== Integrin alpha-11 (Itga11), Mus musculus [P61622] ==

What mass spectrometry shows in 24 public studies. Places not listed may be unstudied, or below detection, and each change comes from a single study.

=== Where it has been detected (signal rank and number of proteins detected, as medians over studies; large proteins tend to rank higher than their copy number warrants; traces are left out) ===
• fibroblasts | no. 830 of 7900 (1 study)
• embryonic fibroblasts | no. 1100 of 6400 (11 studies, middle half 940 to 1600)
• pericytes | no. 1400 of 5000 (1 study)
• tendon | no. 1200 of 3000 (2 studies, 210 to 2100)
• tenocytes | no. 2100 of 6200 (1 study)
• lung fibroblasts | no. 2300 of 7100 (1 study)
• calvarial osteoblasts | no. 2800 of 4800 (1 study)

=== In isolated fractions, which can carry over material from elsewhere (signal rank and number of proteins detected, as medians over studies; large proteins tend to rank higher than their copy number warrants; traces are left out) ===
• primary myoblasts, cytoplasm | no. 250 of 3800 (1 study)
• MC3T3-E1 osteoblasts, extracellular vesicles | no. 110 of 650 (1 study)
• embryonic fibroblasts, membranes | no. 650 of 3700 (1 study)

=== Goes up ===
• T-cadherin siRNA vs control siRNA — C2C12 mouse myotubes — 1.9x (n=4)
• low arginine vs normal arginine medium, both with DMSO — mouse MBEC4 brain microvascular endothelial cells — 1.9x (n=3)
• low arginine vs normal arginine medium, both with GCN2iB — mouse MBEC4 brain microvascular endothelial cells — 1.5x (n=3)

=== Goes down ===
• day 3 vs day 0 of reprogramming, wild-type — mouse embryonic fibroblasts and early iPSC colonies during reprogramming with Yamanaka factors — 2.4x (n=3)
• day 3 vs day 0 of reprogramming, CYLD-deficient — mouse embryonic fibroblasts and early iPSC colonies during reprogramming with Yamanaka factors — 3.3x (n=3)
• 450 mOsm/l medium vs 350 mOsm/l control, both at 37 °C — quiescent primary lung fibroblasts from mice, grown to confluence in culture — 1.4x (n=2)
• siRNA knockdown vs negative control siRNA — cultured NG2-positive pericytes from mouse skin — 1.9x (n=3)
• 4 weeks vs 1 week of age — spleen of C57BL/6J mice — quantified only in 1 week (n=10)
• high-fat diet vs control diet — subcutaneous white adipose tissue of adult male C57BL/6 mice — 2.6x (n=6)